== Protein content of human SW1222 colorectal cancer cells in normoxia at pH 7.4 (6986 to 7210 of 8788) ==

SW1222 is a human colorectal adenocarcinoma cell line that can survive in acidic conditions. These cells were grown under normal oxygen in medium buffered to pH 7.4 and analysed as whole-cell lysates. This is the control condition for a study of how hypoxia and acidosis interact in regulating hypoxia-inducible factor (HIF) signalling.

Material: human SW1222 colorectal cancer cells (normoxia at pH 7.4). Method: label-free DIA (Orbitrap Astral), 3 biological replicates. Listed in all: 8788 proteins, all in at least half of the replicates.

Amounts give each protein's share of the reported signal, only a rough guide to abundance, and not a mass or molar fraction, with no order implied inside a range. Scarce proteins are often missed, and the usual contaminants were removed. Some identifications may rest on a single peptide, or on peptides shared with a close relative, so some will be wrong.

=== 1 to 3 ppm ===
ABCC2 (ATP-binding cassette sub-family C member 2); ACTR6 (Actin-related protein 6); ADA (Adenosine deaminase); ADAP1 (Arf-GAP with dual PH domain-containing protein 1); ADCK5 (Uncharacterized aarF domain-containing protein kinase 5); ADCY6 (Adenylate cyclase type 6); AFG1L (AFG1-like ATPase); ANKRD26 (Ankyrin repeat domain-containing protein 26); ANKS4B (Ankyrin repeat and SAM domain-containing protein 4B); APBB2 (Amyloid beta precursor protein binding family B member 2).
ARHGEF19 (Rho guanine nucleotide exchange factor 19); ARHGEF39 (Rho guanine nucleotide exchange factor 39); ARL6 (ADP-ribosylation factor-like protein 6); ARMC5 (Armadillo repeat-containing protein 5); ARSB (Arylsulfatase B); ATXN7 (Ataxin-7); AXIN2 (Axin-2); B2M (Beta-2-microglobulin); BCOR (BCL-6 corepressor); BPGM (Bisphosphoglycerate mutase).
BTD (Biotinidase); C1GALT1 (Glycoprotein-N-acetylgalactosamine 3-beta-galactosyltransferase 1); C1orf43 (Protein C1orf43); C3orf38 (Uncharacterized protein C3orf38); C9orf72 (Guanine nucleotide exchange factor C9orf72); CASP10 (Caspase-10); CCDC120 (Coiled-coil domain-containing protein 120); CCDC61 (Centrosomal protein CCDC61); CCNT2 (Cyclin-T2); CCT6B (T-complex protein 1 subunit zeta-2).
CDCA5 (Sororin); CDK2AP1 (Cyclin-dependent kinase 2-associated protein 1); CEP44 (Centrosomal protein of 44 kDa); CEPT1 (Choline/ethanolaminephosphotransferase 1); CHD6 (Chromodomain-helicase-DNA-binding protein 6); CLCN5 (H(+)/Cl(-) exchange transporter 5); CMTM4 (CKLF-like MARVEL transmembrane domain-containing protein 4); CNTN1 (Contactin-1); COL2A1 (Collagen alpha-1(II) chain); CRELD1 (Protein disulfide isomerase CRELD1).
CRIP1 (Cysteine-rich protein 1); CRYL1 (Lambda-crystallin homolog); DCAF4 (DDB1- and CUL4-associated factor 4); DENND4A (C-myc promoter-binding protein); DEPDC5 (GATOR1 complex protein DEPDC5); DGCR2 (Integral membrane protein DGCR2/IDD); DGKE (Diacylglycerol kinase epsilon); DGKZ (Diacylglycerol kinase zeta); DNAJC21 (DnaJ homolog subfamily C member 21); DNAL1 (Dynein axonemal light chain 1).
DOP1A (Protein DOP1A); DPH6 (Diphthine--ammonia ligase); DPY19L1 (Protein C-mannosyl-transferase DPY19L1); DUSP22 (Dual specificity protein phosphatase 22); DYNC2I2 (Cytoplasmic dynein 2 intermediate chain 2); E2F8 (Transcription factor E2F8); EGFL7 (Epidermal growth factor-like protein 7); EGR1 (Early growth response protein 1); EIF2AK1 (Eukaryotic translation initiation factor 2-alpha kinase 1); ELP4 (Elongator complex protein 4).
ENTPD6 (Ectonucleoside triphosphate diphosphohydrolase 6); ESRRA (Steroid hormone receptor ERR1); EVI5L (EVI5-like protein); FAM111A (Serine protease FAM111A); FAM50B (Protein FAM50B); FAM89A (Protein FAM89A); FBXO33 (F-box only protein 33); FBXW11 (F-box/WD repeat-containing protein 11); FCGBP (IgGFc-binding protein); FGFBP1 (Fibroblast growth factor-binding protein 1).
GABPB1 (GA-binding protein subunit beta-1); GABPB2 (GA-binding protein subunit beta-2); GCNT1 (Beta-1,3-galactosyl-O-glycosyl-glycoprotein beta-1,6-N-acetylglucosaminyltransferase); GID4 (Glucose-induced degradation protein 4 homolog); GINS2 (DNA replication complex GINS protein PSF2); GPBP1 (Vasculin); GPRIN2 (G protein-regulated inducer of neurite outgrowth 2); GRAMD4 (GRAM domain-containing protein 4); GRK6 (G protein-coupled receptor kinase 6); HASPIN (Serine/threonine-protein kinase haspin).
HDDC3 (Guanosine-3',5'-bis(diphosphate) 3'-pyrophosphohydrolase MESH1); HEXIM2 (Protein HEXIM2); HIVEP1 (Zinc finger protein 40); HMGXB3 (HMG domain-containing protein 3); HOXA10 (Homeobox protein Hox-A10); HOXA9 (Homeobox protein Hox-A9); HTD2 (Hydroxyacyl-thioester dehydratase type 2, mitochondrial); HYCC2 (Hyccin 2); ICA1 (Islet cell autoantigen 1); ILRUN (Protein ILRUN).
INAVA (Innate immunity activator protein); INPP4A (Inositol polyphosphate-4-phosphatase type I A); IRAK2 (Interleukin-1 receptor-associated kinase-like 2); ITPKB (Inositol-trisphosphate 3-kinase B); JADE3 (Protein Jade-3); JMJD7 (Bifunctional peptidase and (3S)-lysyl hydroxylase JMJD7); KANSL3 (KAT8 regulatory NSL complex subunit 3); KDF1 (Keratinocyte differentiation factor 1); KLF16 (Krueppel-like factor 16); KLF3 (Krueppel-like factor 3).
KLHL22 (Kelch-like protein 22); KLHL8 (Kelch-like protein 8); KRCC1 (Lysine-rich coiled-coil protein 1); LARGE2 (Xylosyl- and glucuronyltransferase LARGE2); LIPG (Endothelial lipase); LRATD1 (Protein LRATD1); LRRC42 (Leucine-rich repeat-containing protein 42); MAF1 (Repressor of RNA polymerase III transcription MAF1 homolog); MAPK9 (Mitogen-activated protein kinase 9); MAPRE2 (Microtubule-associated protein RP/EB family member 2).
MARCHF7 (E3 ubiquitin-protein ligase MARCHF7); MARK1 (Serine/threonine-protein kinase MARK1); MBOAT1 (Membrane-bound glycerophospholipid O-acyltransferase 1); METTL6 (tRNA N(3)-cytidine methyltransferase METTL6); MGAT4B (Alpha-1,3-mannosyl-glycoprotein 4-beta-N-acetylglucosaminyltransferase B); MGRN1 (E3 ubiquitin-protein ligase MGRN1); Mgu (Uroporphyrinogen-III synthase); MICA (MHC class I polypeptide-related sequence A); MICAL2 ([F-actin]-monooxygenase MICAL2); MKNK2 (MAP kinase-interacting serine/threonine-protein kinase 2).
MLX (Max-like protein X); MMS22L (Protein MMS22-like); MOCOS (Molybdenum cofactor sulfurase); MPLKIP (M-phase-specific PLK1-interacting protein); MRFAP1 (MORF4 family-associated protein 1); MSANTD2 (Myb/SANT-like DNA-binding domain-containing protein 2); MSX2 (Homeobox protein MSX-2); MTF1 (Metal regulatory transcription factor 1); MTMR2 (Phosphatidylinositol-3,5-bisphosphate 3-phosphatase MTMR2); MYSM1 (Deubiquitinase MYSM1).
NCKAP5L (Nck-associated protein 5-like); NDUFB1 (NADH dehydrogenase [ubiquinone] 1 beta subcomplex subunit 1); NEIL2 (Endonuclease 8-like 2); NEK6 (Serine/threonine-protein kinase Nek6); NEURL4 (Neuralized-like protein 4); NFATC3 (Nuclear factor of activated T-cells, cytoplasmic 3); NIN (Ninein); NKAPD1 (Uncharacterized protein NKAPD1); NKIRAS1 (NF-kappa-B inhibitor-interacting Ras-like protein 1); NOTCH3 (Neurogenic locus notch homolog protein 3).
NUBP1 (Cytosolic Fe-S cluster assembly factor NUBP1); NUDT12 (NAD-capped RNA hydrolase NUDT12); OASL (2'-5'-oligoadenylate synthase-like protein); PDE4B (3',5'-cyclic-AMP phosphodiesterase 4B); PEX19 (Peroxisomal biogenesis factor 19); PHACTR2 (Phosphatase and actin regulator 2); PHF20 (PHD finger protein 20); PHKA2 (Phosphorylase b kinase regulatory subunit alpha, liver isoform); PHLDB3 (Pleckstrin homology-like domain family B member 3); PHLPP1 (PH domain leucine-rich repeat-containing protein phosphatase 1).
PHLPP2 (PH domain leucine-rich repeat-containing protein phosphatase 2); PICK1 (PRKCA-binding protein); PLA2G7 (Platelet-activating factor acetylhydrolase); PLEKHG5 (Pleckstrin homology domain-containing family G member 5); PLEKHM2 (Pleckstrin homology domain-containing family M member 2); PLXNA2 (Plexin-A2); POLR3G (DNA-directed RNA polymerase III subunit RPC7); PRADC1 (Protease-associated domain-containing protein 1); PRELID3B (PRELI domain containing protein 3B); PROCR (Endothelial protein C receptor).
PXK (PX domain-containing protein kinase-like protein); RAB11FIP5 (Rab11 family-interacting protein 5); RABL2B (Rab-like protein 2B); RALGAPA2 (Ral GTPase-activating protein subunit alpha-2); RAP2C (Ras-related protein Rap-2c); RAPGEFL1 (Rap guanine nucleotide exchange factor-like 1); RASSF7 (Ras association domain-containing protein 7); RBL2 (Retinoblastoma-like protein 2); RC3H2 (Roquin-2); RCE1 (CAAX prenyl protease 2).
RFX2 (DNA-binding protein RFX2); RIC8A (Chaperone Ric-8A); RNF168 (E3 ubiquitin-protein ligase RNF168); ROMO1 (Reactive oxygen species modulator 1); SAMD4B (Protein Smaug homolog 2); SBF2 (Myotubularin-related protein 13); SHPRH (E3 ubiquitin-protein ligase SHPRH); SLC17A5 (Sialin); SLC25A26 (Mitochondrial S-adenosylmethionine carrier protein); SLC30A6 (Zinc transporter 6).
SLC35B3 (Adenosine 3'-phospho 5'-phosphosulfate transporter 2); SLC35G2 (Solute carrier family 35 member G2); SMCR8 (Guanine nucleotide exchange protein SMCR8); SNX19 (Sorting nexin-19); SPATA2 (Spermatogenesis-associated protein 2); SRGAP1 (SLIT-ROBO Rho GTPase-activating protein 1); SSH1 (Protein phosphatase Slingshot homolog 1); STK25 (Serine/threonine-protein kinase 25); STOM (Stomatin); STXBP6 (Syntaxin-binding protein 6).
SUCO (SUN domain-containing ossification factor); SUPT7L (STAGA complex 65 subunit gamma); TAB3 (TGF-beta-activated kinase 1 and MAP3K7-binding protein 3); TAOK2 (Serine/threonine-protein kinase TAO2); TAPBPL (Tapasin-related protein); TBC1D14 (TBC1 domain family member 14); TCIRG1 (V-type proton ATPase 116 kDa subunit a 3); TEF (Thyrotroph embryonic factor); TINF2 (TERF1-interacting nuclear factor 2); TMEM132A (Transmembrane protein 132A).
TMEM222 (Transmembrane protein 222); TMEM87B (Transmembrane protein 87B); TMEM94 (Transmembrane protein 94); TNIP2 (TNFAIP3-interacting protein 2); TRAF4 (TNF receptor-associated factor 4); TRAF5 (TNF receptor-associated factor 5); TUBE1 (Tubulin epsilon chain); UBE2F (NEDD8-conjugating enzyme UBE2F); VPS37B (Vacuolar protein sorting-associated protein 37B); VPS39 (Vam6/Vps39-like protein).
WDR47 (WD repeat-containing protein 47); WDSUB1 (WD repeat, SAM and U-box domain-containing protein 1); WRAP53 (Telomerase Cajal body protein 1); WRN (Bifunctional 3'-5' exonuclease/ATP-dependent helicase WRN); YPEL5 (Protein yippee-like 5); ZBTB1 (Zinc finger and BTB domain-containing protein 1); ZBTB33 (Transcriptional regulator Kaiso); ZFHX3 (Zinc finger homeobox protein 3); ZFPM1 (Zinc finger protein ZFPM1); ZFYVE9 (Zinc finger FYVE domain-containing protein 9).
ZNF335 (Zinc finger protein 335); ZNF552 (Zinc finger protein 552); ZNF57 (Zinc finger protein 57); ZNF628 (Zinc finger protein 628); ZNF639 (Zinc finger protein 639).